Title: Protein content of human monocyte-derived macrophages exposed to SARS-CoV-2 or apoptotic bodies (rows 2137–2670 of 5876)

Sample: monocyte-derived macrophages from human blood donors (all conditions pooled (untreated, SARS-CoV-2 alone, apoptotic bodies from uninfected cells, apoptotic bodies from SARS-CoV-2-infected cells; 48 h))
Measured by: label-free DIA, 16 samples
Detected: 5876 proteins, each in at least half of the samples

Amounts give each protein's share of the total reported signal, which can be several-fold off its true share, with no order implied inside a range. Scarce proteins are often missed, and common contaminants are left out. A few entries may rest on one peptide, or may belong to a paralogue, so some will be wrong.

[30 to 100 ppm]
gene,description
AARS2,"Alanine--tRNA ligase, mitochondrial"
AARSD1,Alanyl-tRNA editing protein Aarsd1
ABHD5,1-acylglycerol-3-phosphate O-acyltransferase ABHD5
ACADS,"Short-chain specific acyl-CoA dehydrogenase, mitochondrial"
ACADSB,"Short/branched chain specific acyl-CoA dehydrogenase, mitochondrial"
ACOX3,Peroxisomal acyl-coenzyme A oxidase 3
ACSF3,"Malonate--CoA ligase ACSF3, mitochondrial"
ACTR10,Actin-related protein 10
ADD3,Gamma-adducin
AGAP2,"Arf-GAP with GTPase, ANK repeat and PH domain-containing protein 2"
AGT,Angiotensinogen
AK4,"Adenylate kinase 4, mitochondrial"
AKAP13,A-kinase anchor protein 13
AKT1,RAC-alpha serine/threonine-protein kinase
ALAD,Delta-aminolevulinic acid dehydratase
ALDH18A1,Delta-1-pyrroline-5-carboxylate synthase
ALG1,Chitobiosyldiphosphodolichol beta-mannosyltransferase
ALG3,"Dol-P-Man:Man(5)GlcNAc(2)-PP-Dol alpha-1,3-mannosyltransferase"
AMFR,E3 ubiquitin-protein ligase AMFR
AP5Z1,AP-5 complex subunit zeta-1
APPL1,DCC-interacting protein 13-alpha
ARAF,Serine/threonine-protein kinase A-Raf
ARFGAP1,ADP-ribosylation factor GTPase-activating protein 1
ARFGEF2,Brefeldin A-inhibited guanine nucleotide-exchange protein 2
ARHGEF2,Rho guanine nucleotide exchange factor 2
ARL15,ADP-ribosylation factor-like protein 15
ARL3,ADP-ribosylation factor-like protein 3
ARMC1,Armadillo repeat-containing protein 1
ARMC8,Armadillo repeat-containing protein 8
ARMH4,Armadillo-like helical domain-containing protein 4
ARSB,Arylsulfatase B
ASAP1,"Arf-GAP with SH3 domain, ANK repeat and PH domain-containing protein 1"
ASL,Argininosuccinate lyase
ASPDH,Aspartate dehydrogenase domain-containing protein
ASPSCR1,Tether containing UBX domain for GLUT4
ATG9A,Autophagy-related protein 9A
ATOX1,Copper transport protein ATOX1
ATP11A,Phospholipid-transporting ATPase IH
ATP2A3,Sarcoplasmic/endoplasmic reticulum calcium ATPase 3
ATP6AP2,Renin receptor
ATXN2L,Ataxin-2-like protein
AUP1,Lipid droplet-regulating VLDL assembly factor AUP1
AZGP1,Zinc-alpha-2-glycoprotein
BAG2,BAG family molecular chaperone regulator 2
BAIAP2,BAR/IMD domain-containing adapter protein 2
BCAT2,"Branched-chain-amino-acid aminotransferase, mitochondrial"
BCCIP,BRCA2 and CDKN1A-interacting protein
BCL2L1,Bcl-2-like protein 1
BCS1L,Mitochondrial chaperone BCS1
BIN2,Bridging integrator 2
BLOC1S1,Biogenesis of lysosome-related organelles complex 1 subunit 1
BLOC1S3,Biogenesis of lysosome-related organelles complex 1 subunit 3
BLTP3B,Bridge-like lipid transfer protein family member 3B
BMP2K,BMP-2-inducible protein kinase
BNIP1,Vesicle transport protein SEC20
BORCS5,BLOC-1-related complex subunit 5
BPNT2,"Golgi-resident adenosine 3',5'-bisphosphate 3'-phosphatase"
BRI3BP,BRI3-binding protein
BRK1,Protein BRICK1
BSCL2,Seipin
BTAF1,TATA-binding protein-associated factor 172
BTF3,Transcription factor BTF3
BZW2,eIF5-mimic protein 1
C1QC,Complement C1q subcomponent subunit C
CARD9,Caspase recruitment domain-containing protein 9
CASP7,Caspase-7
CBX3,Chromobox protein homolog 3
CCDC47,PAT complex subunit CCDC47
CCL22,C-C motif chemokine 22
CD14,Monocyte differentiation antigen CD14
CD86,T-lymphocyte activation antigen CD86
CDC5L,Cell division cycle 5-like protein
CELF2,CUGBP Elav-like family member 2
CHMP1A,Charged multivesicular body protein 1a
CHMP3,Charged multivesicular body protein 3
CHMP4A,Charged multivesicular body protein 4a
CHMP5,Charged multivesicular body protein 5
CHMP6,Charged multivesicular body protein 6
CHORDC1,Cysteine and histidine-rich domain-containing protein 1
CHUK,Inhibitor of nuclear factor kappa-B kinase subunit alpha
CIAO1,Probable cytosolic iron-sulfur protein assembly protein CIAO1
CIAO2A,Cytosolic iron-sulfur assembly component 2A
CIAO2B,Cytosolic iron-sulfur assembly component 2B
CLIC2,Chloride intracellular channel protein 2
CLN5,Bis(monoacylglycero)phosphate synthase CLN5
CLN6,Ceroid-lipofuscinosis neuronal protein 6
CLPB,Mitochondrial disaggregase
CLTB,Clathrin light chain B
CLUH,Clustered mitochondria protein homolog
CMAS,N-acylneuraminate cytidylyltransferase
CNOT7,CCR4-NOT transcription complex subunit 7
COG5,Conserved oligomeric Golgi complex subunit 5
COG7,Conserved oligomeric Golgi complex subunit 7
COMMD2,COMM domain-containing protein 2
COPG2,Coatomer subunit gamma-2
COPS3,COP9 signalosome complex subunit 3
COPS6,COP9 signalosome complex subunit 6
CPNE6,Copine-6
CRTAP,Cartilage-associated protein
CSNK1A1,Casein kinase I isoform alpha
CSNK2A1,Casein kinase II subunit alpha
CUL4B,Cullin-4B
CUL5,Cullin-5
CUX1,Protein CASP
CYB5A,Cytochrome b5
CYP20A1,Cytochrome P450 20A1
CYP2S1,Cytochrome P450 2S1
CYRIA,CYFIP-related Rac1 interactor A
CZIB,CXXC motif containing zinc binding protein
DCAF7,DDB1- and CUL4-associated factor 7
DCPS,m7GpppX diphosphatase
DCUN1D1,DCN1-like protein 1
DDX42,ATP-dependent RNA helicase DDX42
DDX46,Probable ATP-dependent RNA helicase DDX46
DDX5,Probable ATP-dependent RNA helicase DDX5
DECR2,"Peroxisomal 2,4-dienoyl-CoA reductase [(3E)-enoyl-CoA-producing]"
DFFA,DNA fragmentation factor subunit alpha
DHPS,Deoxyhypusine synthase
DHX36,ATP-dependent DNA/RNA helicase DHX36
DHX38,Pre-mRNA-splicing factor ATP-dependent RNA helicase PRP16
DNAJA3,"DnaJ homolog subfamily A member 3, mitochondrial"
DNAJC2,DnaJ homolog subfamily C member 2
DNAJC5,DnaJ homolog subfamily C member 5
DNM3,Dynamin-3
DOCK5,Dedicator of cytokinesis protein 5
DOLPP1,Dolichyldiphosphatase 1
DPYD,Dihydropyrimidine dehydrogenase [NADP(+)]
DPYSL4,Dihydropyrimidinase-related protein 4
DRAP1,Dr1-associated corepressor
DRG2,Developmentally-regulated GTP-binding protein 2
DSP,Desmoplakin
DTX3L,E3 ubiquitin-protein ligase DTX3L
DYNLRB1,Dynein light chain roadblock-type 1
EDF1,Endothelial differentiation-related factor 1
EFL1,Elongation factor-like GTPase 1
EIF1AX,"Eukaryotic translation initiation factor 1A, X-chromosomal"
EIF2B1,Translation initiation factor eIF2B subunit alpha
EIF2B2,Translation initiation factor eIF2B subunit beta
EIF4G3,Eukaryotic translation initiation factor 4 gamma 3
EIF5B,Eukaryotic translation initiation factor 5B
ELMO1,Engulfment and cell motility protein 1
ELMOD2,ELMO domain-containing protein 2
ELOVL5,Very long chain fatty acid elongase 5
ELP1,Elongator complex protein 1
EMC10,ER membrane protein complex subunit 10
EMC2,ER membrane protein complex subunit 2
EMC4,ER membrane protein complex subunit 4
EMC6,ER membrane protein complex subunit 6
EMD,Emerin
EML3,Echinoderm microtubule-associated protein-like 3
ENOSF1,Mitochondrial enolase superfamily member 1
EPB41L3,Band 4.1-like protein 3
ERLIN1,Erlin-1
EXOC2,Exocyst complex component 2
EXOC3,Exocyst complex component 3
EXOC6,Exocyst complex component 6
EXOC8,Exocyst complex component 8
FAHD1,"Oxaloacetate tautomerase FAHD1, mitochondrial"
FAHD2A,"Oxaloacetate tautomerase FAHD2A, mitochondrial"
FAIM,Fas apoptotic inhibitory molecule 1
FAM114A2,Protein FAM114A2
FAM3C,Protein FAM3C
FAM98B,Protein FAM98B
FARP1,"FERM, ARHGEF and pleckstrin domain-containing protein 1"
FCGR1A,High affinity immunoglobulin gamma Fc receptor I
FCHO2,F-BAR domain only protein 2
FES,Tyrosine-protein kinase Fes/Fps
FGD4,"FYVE, RhoGEF and PH domain-containing protein 4"
FLCN,Folliculin
FLOT2,Flotillin-2
FMNL2,Formin-like protein 2
FNDC3B,Fibronectin type III domain-containing protein 3B
FRYL,Protein furry homolog-like
FUCA2,Plasma alpha-L-fucosidase
G3BP2,Ras GTPase-activating protein-binding protein 2
GABARAP,Gamma-aminobutyric acid receptor-associated protein
GALNS,N-acetylgalactosamine-6-sulfatase
GALNT2,Polypeptide N-acetylgalactosaminyltransferase 2
GATD1,Glutamine amidotransferase-like class 1 domain-containing protein 1
GDF15,Growth/differentiation factor 15
GDPGP1,GDP-D-glucose phosphorylase 1
GET4,Golgi to ER traffic protein 4 homolog
GGA3,ADP-ribosylation factor-binding protein GGA3
GGH,Gamma-glutamyl hydrolase
GIT1,ARF GTPase-activating protein GIT1
GLIPR1,Glioma pathogenesis-related protein 1
GLTP,Glycolipid transfer protein
GMDS,"GDP-mannose 4,6 dehydratase"
GMPR2,GMP reductase 2
GNB4,Guanine nucleotide-binding protein subunit beta-4
GNG10,Guanine nucleotide-binding protein G(I)/G(S)/G(O) subunit gamma-10
GNL1,Guanine nucleotide-binding protein-like 1
GNPTG,N-acetylglucosamine-1-phosphotransferase subunit gamma
GOLGA3,Golgin subfamily A member 3
GOLGB1,Golgin subfamily B member 1
GOLM1,Golgi membrane protein 1
GOLPH3,Golgi phosphoprotein 3
GOSR1,Golgi SNAP receptor complex member 1
GPCPD1,Glycerophosphocholine phosphodiesterase GPCPD1
GSTM4,Glutathione S-transferase Mu 4
GSTZ1,Maleylacetoacetate isomerase
GTF2F2,General transcription factor IIF subunit 2
GTF2I,General transcription factor II-I
H1-3,Histone H1.3
H2BC17,Histone H2B type 1-O
HAVCR2,Hepatitis A virus cellular receptor 2
HCCS,Holocytochrome c-type synthase
HDAC1,Histone deacetylase 1
HDHD2,Haloacid dehalogenase-like hydrolase domain-containing protein 2
HDHD5,Haloacid dehalogenase-like hydrolase domain-containing 5
HEBP2,Heme-binding protein 2
HIBCH,"3-hydroxyisobutyryl-CoA hydrolase, mitochondrial"
HINT2,Adenosine 5'-monophosphoramidase HINT2
HLA-DMA,"HLA class II histocompatibility antigen, DM alpha chain"
HMGA1,High mobility group protein HMG-I/HMG-Y
HMGN2,Non-histone chromosomal protein HMG-17
HNRNPAB,Heterogeneous nuclear ribonucleoprotein A/B
HNRNPH2,Heterogeneous nuclear ribonucleoprotein H2
HNRNPUL2,Heterogeneous nuclear ribonucleoprotein U-like protein 2
HS2ST1,Heparan sulfate 2-O-sulfotransferase 1
HSDL1,Inactive hydroxysteroid dehydrogenase-like protein 1
HSP90AA4P,Putative heat shock protein HSP 90-alpha A4
HSP90AB4P,Putative heat shock protein HSP 90-beta 4
HTATSF1,17S U2 SnRNP complex component HTATSF1
ICAM3,Intercellular adhesion molecule 3
IL16,Pro-interleukin-16
IL1B,Interleukin-1 beta
IMPA2,Inositol monophosphatase 2
IMPACT,Protein IMPACT
IQGAP3,Ras GTPase-activating-like protein IQGAP3
IRAK4,Interleukin-1 receptor-associated kinase 4
IREB2,Iron-responsive element-binding protein 2
IRF3,Interferon regulatory factor 3
ISY1,Pre-mRNA-splicing factor ISY1 homolog
ITPR2,"Inositol 1,4,5-trisphosphate-gated calcium channel ITPR2"
ITSN2,Intersectin-2
KIF2A,Kinesin-like protein KIF2A
KPNA2,Importin subunit alpha-1
KRT18,"Keratin, type I cytoskeletal 18"
LARS2,"Leucine--tRNA ligase, mitochondrial"
LDAH,Lipid droplet-associated hydrolase
LIMA1,LIM domain and actin-binding protein 1
LRBA,Lipopolysaccharide-responsive and beige-like anchor protein
LSM3,U6 snRNA-associated Sm-like protein LSm3
LSS,Lanosterol synthase
LZIC,Protein LZIC
MAGED2,Melanoma-associated antigen D2
MAN2A1,Alpha-mannosidase 2
MAP2K4,Dual specificity mitogen-activated protein kinase kinase 4
MAP4K4,Mitogen-activated protein kinase kinase kinase kinase 4
MAP7D1,MAP7 domain-containing protein 1
MAPK3,Mitogen-activated protein kinase 3
MAPK8IP2,C-Jun-amino-terminal kinase-interacting protein 2
MAPK9,Mitogen-activated protein kinase 9
MAPRE2,Microtubule-associated protein RP/EB family member 2
MAPRE3,Microtubule-associated protein RP/EB family member 3
MGAT2,"Alpha-1,6-mannosyl-glycoprotein 2-beta-N-acetylglucosaminyltransferase"
MMAB,Corrinoid adenosyltransferase MMAB
MMP14,Matrix metalloproteinase-14
MMUT,"Methylmalonyl-CoA mutase, mitochondrial"
MOB4,MOB-like protein phocein
MPC2,Mitochondrial pyruvate carrier 2
MROH1,Maestro heat-like repeat-containing protein family member 1
MRPL12,Large ribosomal subunit protein bL12m
MRPL13,Large ribosomal subunit protein uL13m
MRPS18B,Small ribosomal subunit protein mS40
MRPS22,Small ribosomal subunit protein mS22
MRRF,"Ribosome-recycling factor, mitochondrial"
MT-ND1,NADH-ubiquinone oxidoreductase chain 1
MTCH1,Mitochondrial carrier homolog 1
MTMR6,"Phosphatidylinositol-3,5-bisphosphate 3-phosphatase MTMR6"
MTOR,Serine/threonine-protein kinase mTOR
MYH11,Myosin-11
MYO18A,Unconventional myosin-XVIIIa
NAA25,"N-alpha-acetyltransferase 25, NatB auxiliary subunit"
NAA50,N-alpha-acetyltransferase 50
NACC1,Nucleus accumbens-associated protein 1
NAGPA,N-acetylglucosamine-1-phosphodiester alpha-N-acetylglucosaminidase
NANP,N-acylneuraminate-9-phosphatase
NAPG,Gamma-soluble NSF attachment protein
NASP,Nuclear autoantigenic sperm protein
NBAS,NBAS subunit of NRZ tethering complex
NCDN,Neurochondrin
NCK1,SH2/SH3 adapter protein NCK1
NCKIPSD,NCK-interacting protein with SH3 domain
NDUFA10,"NADH dehydrogenase [ubiquinone] 1 alpha subcomplex subunit 10, mitochondrial"
NDUFA2,NADH dehydrogenase [ubiquinone] 1 alpha subcomplex subunit 2
NDUFA3,NADH dehydrogenase [ubiquinone] 1 alpha subcomplex subunit 3
NDUFA5,NADH dehydrogenase [ubiquinone] 1 alpha subcomplex subunit 5
NDUFAF4,NADH dehydrogenase [ubiquinone] 1 alpha subcomplex assembly factor 4
NDUFB3,NADH dehydrogenase [ubiquinone] 1 beta subcomplex subunit 3
NDUFS8,"NADH dehydrogenase [ubiquinone] iron-sulfur protein 8, mitochondrial"
NEK6,Serine/threonine-protein kinase Nek6
NELFB,Negative elongation factor B
NHLRC2,NHL repeat-containing protein 2
NHLRC3,NHL repeat-containing protein 3
NIPSNAP1,Protein NipSnap homolog 1
NLRC4,NLR family CARD domain-containing protein 4
NMI,N-myc-interactor
NOP58,Nucleolar protein 58
NRBF2,Nuclear receptor-binding factor 2
NRP1,Neuropilin-1
NRP2,Neuropilin-2
NSUN2,RNA cytosine C(5)-methyltransferase NSUN2
NUB1,NEDD8 ultimate buster 1
NUBP2,Cytosolic Fe-S cluster assembly factor NUBP2
NUCB2,Nucleobindin-2
NUDT16,U8 snoRNA-decapping enzyme
NUMB,Protein numb homolog
NUP214,Nuclear pore complex protein Nup214
NUP62,Nuclear pore glycoprotein p62
OAS3,2'-5'-oligoadenylate synthase 3
OGFR,Opioid growth factor receptor
OPTN,Optineurin
ORMDL2,ORM1-like protein 2
OSBPL11,Oxysterol-binding protein-related protein 11
OSBPL2,Oxysterol-binding protein-related protein 2
OSBPL9,Oxysterol-binding protein-related protein 9
OSTM1,Osteopetrosis-associated transmembrane protein 1
OTULIN,Ubiquitin thioesterase otulin
OXA1L,Mitochondrial inner membrane protein OXA1L
P2RX4,P2X purinoceptor 4
P2RX7,P2X purinoceptor 7
P3H1,Prolyl 3-hydroxylase 1
PABPN1,Polyadenylate-binding protein 2
PADI2,Protein-arginine deiminase type-2
PAFAH1B3,Platelet-activating factor acetylhydrolase IB subunit alpha1
PALLD,Palladin
PAPSS2,Bifunctional 3'-phosphoadenosine 5'-phosphosulfate synthase 2
PDE6D,"Retinal rod rhodopsin-sensitive cGMP 3',5'-cyclic phosphodiesterase subunit delta"
PDHX,"Pyruvate dehydrogenase protein X component, mitochondrial"
PDS5A,Sister chromatid cohesion protein PDS5 homolog A
PEF1,Peflin
PEX19,Peroxisomal biogenesis factor 19
PFDN1,Prefoldin subunit 1
PFKFB3,"6-phosphofructo-2-kinase/fructose-2,6-bisphosphatase 3"
PFKFB4,"6-phosphofructo-2-kinase/fructose-2,6-bisphosphatase 4"
PI4KA,Phosphatidylinositol 4-kinase alpha
PIKFYVE,1-phosphatidylinositol 3-phosphate 5-kinase
PIN1,Peptidyl-prolyl cis-trans isomerase NIMA-interacting 1
PIP5K1C,Phosphatidylinositol 4-phosphate 5-kinase type-1 gamma
PIR,Pirin
PITHD1,PITH domain-containing protein 1
PKLR,Pyruvate kinase PKLR
PKN1,Serine/threonine-protein kinase N1
PLA2G15,Lysosomal phospholipase A and acyltransferase
PLCB3,"1-phosphatidylinositol 4,5-bisphosphate phosphodiesterase beta-3"
PLCH1,"1-phosphatidylinositol 4,5-bisphosphate phosphodiesterase eta-1"
PLEKHF2,Pleckstrin homology domain-containing family F member 2
PLGRKT,Plasminogen receptor (KT)
PMPCB,Mitochondrial-processing peptidase subunit beta
PNPT1,"Polyribonucleotide nucleotidyltransferase 1, mitochondrial"
POFUT1,GDP-fucose protein O-fucosyltransferase 1
POLDIP2,Polymerase delta-interacting protein 2
POP7,Ribonuclease P protein subunit p20
PPIL3,Peptidyl-prolyl cis-trans isomerase-like 3
PPIP5K2,Inositol hexakisphosphate and diphosphoinositol-pentakisphosphate kinase 2
PPME1,Protein phosphatase methylesterase 1
PPP1CC,Serine/threonine-protein phosphatase PP1-gamma catalytic subunit
PPP1R12A,Protein phosphatase 1 regulatory subunit 12A
PPP2R5A,Serine/threonine-protein phosphatase 2A 56 kDa regulatory subunit alpha isoform
PPP6C,Serine/threonine-protein phosphatase 6 catalytic subunit
PPP6R3,Serine/threonine-protein phosphatase 6 regulatory subunit 3
PRAG1,Inactive tyrosine-protein kinase PRAG1
PRKAA1,5'-AMP-activated protein kinase catalytic subunit alpha-1
PRKACB,cAMP-dependent protein kinase catalytic subunit beta
PRPF19,Pre-mRNA-processing factor 19
PRPF6,Pre-mRNA-processing factor 6
PRPF8,Pre-mRNA-processing-splicing factor 8
PRPSAP1,Phosphoribosyl pyrophosphate synthase-associated protein 1
PRPSAP2,Phosphoribosyl pyrophosphate synthase-associated protein 2
PSAT1,Phosphoserine aminotransferase
PSMB10,Proteasome subunit beta type-10
PSMD10,26S proteasome non-ATPase regulatory subunit 10
PSPC1,Paraspeckle component 1
PSPH,Phosphoserine phosphatase
PTER,N-acetyltaurine hydrolase
PTGES2,Prostaglandin E synthase 2
PTPN23,Tyrosine-protein phosphatase non-receptor type 23
PTPRJ,Receptor-type tyrosine-protein phosphatase eta
PURB,Transcriptional regulator protein Pur-beta
PXN,Paxillin
QTRT1,Queuine tRNA-ribosyltransferase catalytic subunit 1
RAB26,Ras-related protein Rab-26
RAB27A,Ras-related protein Rab-27A
RAB3D,Ras-related protein Rab-3D
RAB42,Ras-related protein Rab-42
RAB7B,Ras-related protein Rab-7b
RABL6,Rab-like protein 6
RAD50,DNA repair protein RAD50
RAE1,mRNA export factor RAE1
RBM3,RNA-binding protein 3
RBX1,E3 ubiquitin-protein ligase RBX1
RCN1,Reticulocalbin-1
RDH14,Retinol dehydrogenase 14
RELA,Transcription factor p65
RFT1,Man(5)GlcNAc(2)-PP-dolichol translocation protein RFT1
RFTN1,Raftlin
RIC8A,Chaperone Ric-8A
RIPK2,Receptor-interacting serine/threonine-protein kinase 2
RIPK3,Receptor-interacting serine/threonine-protein kinase 3
RNASET2,Ribonuclease T2
RNF13,E3 ubiquitin-protein ligase RNF13
ROCK2,Rho-associated protein kinase 2
RPA2,Replication protein A 32 kDa subunit
RPIA,Ribose-5-phosphate isomerase
RPL18A,Large ribosomal subunit protein eL20
RPL29,Large ribosomal subunit protein eL29
RPL30,Large ribosomal subunit protein eL30
RPL35,Large ribosomal subunit protein uL29
RRAS,Ras-related protein R-Ras
RUSF1,RUS family member 1
SAE1,SUMO-activating enzyme subunit 1
SARDH,"Sarcosine dehydrogenase, mitochondrial"
SBDS,Ribosome maturation protein SBDS
SCLY,Selenocysteine lyase
SCYL2,SCY1-like protein 2
SDF2L1,Stromal cell-derived factor 2-like protein 1
SEC11C,Signal peptidase complex catalytic subunit SEC11C
SEC16A,Protein transport protein Sec16A
SELENOT,Thioredoxin reductase-like selenoprotein T
SEPTIN6,Septin-6
SERPINF1,Pigment epithelium-derived factor
SERPINH1,Serpin H1
SF3B6,Splicing factor 3B subunit 6
SFXN1,Sideroflexin-1
SGK3,Serine/threonine-protein kinase Sgk3
SGTB,Small glutamine-rich tetratricopeptide repeat-containing protein beta
SKIC3,Superkiller complex protein 3
SKIC8,Superkiller complex protein 8
SLC12A7,Solute carrier family 12 member 7
SLC16A1,Monocarboxylate transporter 1
SLC2A3,"Solute carrier family 2, facilitated glucose transporter member 3"
SLC33A1,Acetyl-coenzyme A transporter 1
SLC67A1,Solute carrier family 67 member A1
SLC9A6,Sodium/hydrogen exchanger 6
SLK,STE20-like serine/threonine-protein kinase
SMAD2,Mothers against decapentaplegic homolog 2
SMIM20,Small integral membrane protein 20
SMPD1,Sphingomyelin phosphodiesterase
SNAPIN,SNARE-associated protein Snapin
SNF8,Vacuolar-sorting protein SNF8
SNTB2,Beta-2-syntrophin
SNU13,NHP2-like protein 1
SNX15,Sorting nexin-15
SNX8,Sorting nexin-8
SPARC,SPARC
SPG11,Spatacsin
SPTLC1,Serine palmitoyltransferase 1
SRP72,Signal recognition particle subunit SRP72
STARD3NL,STARD3 N-terminal-like protein
STARD9,StAR-related lipid transfer protein 9
STING1,Stimulator of interferon genes protein
STK3,Serine/threonine-protein kinase 3
STX6,Syntaxin-6
STXBP1,Syntaxin-binding protein 1
STXBP5,Syntaxin-binding protein 5
SUMF1,Formylglycine-generating enzyme
SUMO2,Small ubiquitin-related modifier 2
SURF1,Surfeit locus protein 1
SYAP1,Synapse-associated protein 1
TACC1,Transforming acidic coiled-coil-containing protein 1
TBC1D15,TBC1 domain family member 15
TBC1D4,TBC1 domain family member 4
TBC1D9B,TBC1 domain family member 9B
TBL2,Transducin beta-like protein 2
TDP2,Tyrosyl-DNA phosphodiesterase 2
TES,Testin
THOC2,THO complex subunit 2
THOC3,THO complex subunit 3
THOP1,Thimet oligopeptidase
TIMM44,Mitochondrial import inner membrane translocase subunit TIM44
TIMMDC1,"Complex I assembly factor TIMMDC1, mitochondrial"
TMEM104,Transmembrane protein 104
TMEM11,"Transmembrane protein 11, mitochondrial"
TMEM126A,Transmembrane protein 126A
TMEM128,Transmembrane protein 128
TMEM167A,Protein kish-A
TMEM176B,Transmembrane protein 176B
TMEM192,Transmembrane protein 192
TMEM214,Transmembrane protein 214
TMEM63A,Mechanosensitive cation channel TMEM63A
TNFAIP2,Tumor necrosis factor alpha-induced protein 2
TOE1,Target of EGR1 protein 1
TOMM5,Mitochondrial import receptor subunit TOM5 homolog
TOR2A,Torsin-2A
TPCN2,Two pore channel protein 2
TPK1,Thiamine pyrophosphokinase 1
TRAM1,Translocating chain-associated membrane protein 1
TRAPPC1,Trafficking protein particle complex subunit 1
TRAPPC13,Trafficking protein particle complex subunit 13
TRIM4,E3 ubiquitin-protein ligase TRIM4
TRIP4,Activating signal cointegrator 1
TTC1,Tetratricopeptide repeat protein 1
TTYH2,Protein tweety homolog 2
TUBGCP3,Gamma-tubulin complex component 3
TXLNA,Alpha-taxilin
UBA3,NEDD8-activating enzyme E1 catalytic subunit
UBAP2L,Ubiquitin-associated protein 2-like
UBASH3B,Ubiquitin-associated and SH3 domain-containing protein B
UBE2D2,Ubiquitin-conjugating enzyme E2 D2
UBE4A,Ubiquitin conjugation factor E4 A
UFSP2,Ufm1-specific protease 2
UNC13D,Protein unc-13 homolog D
UNC93B1,Protein unc-93 homolog B1
UQCRB,Cytochrome b-c1 complex subunit 7
UQCRQ,Cytochrome b-c1 complex subunit 8
USP40,Ubiquitin carboxyl-terminal hydrolase 40
VAPB,Vesicle-associated membrane protein-associated protein B/C
VIPAS39,Spermatogenesis-defective protein 39 homolog
VMA22,Vacuolar ATPase assembly protein VMA22
VPS26B,Vacuolar protein sorting-associated protein 26B
VPS26C,Vacuolar protein sorting-associated protein 26C
VPS28,Vacuolar protein sorting-associated protein 28 homolog
VPS41,Vacuolar protein sorting-associated protein 41 homolog
VPS45,Vacuolar protein sorting-associated protein 45
VPS50,Syndetin
VPS52,Vacuolar protein sorting-associated protein 52 homolog
WASH3P,Putative WAS protein family homolog 3
WDFY1,WD repeat and FYVE domain-containing protein 1
WDR11,WD repeat-containing protein 11
WDR26,WD repeat-containing protein 26
WDR37,WD repeat-containing protein 37
WDR7,WD repeat-containing protein 7
XPO7,Exportin-7
XPOT,Exportin-T
YIF1A,Protein YIF1A
YIPF6,Protein YIPF6
YME1L1,ATP-dependent zinc metalloprotease YME1L1
YTHDF2,YTH domain-containing family protein 2
ZC3H15,Zinc finger CCCH domain-containing protein 15
ZC3HAV1,Zinc finger CCCH-type antiviral protein 1
ZNF207,BUB3-interacting and GLEBS motif-containing protein ZNF207
ZPR1,Zinc finger protein ZPR1